Tc00.1047053511021.10 Serine/threonine-protein phosphatase in Trypanosoma cruzi

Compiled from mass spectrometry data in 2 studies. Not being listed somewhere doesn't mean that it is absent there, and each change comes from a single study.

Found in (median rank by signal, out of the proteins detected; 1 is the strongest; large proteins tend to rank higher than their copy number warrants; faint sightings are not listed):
  epimastigotes	no. 1000 of 7500 (1 study)
  amastigotes	no. 980 of 4700 (1 study)
  cultured cells	no. 760 of 1900 (1 study)
  trypomastigotes	no. 1000 of 3400 (1 study)
  cultured cells	no. 930 of 1900 (1 study)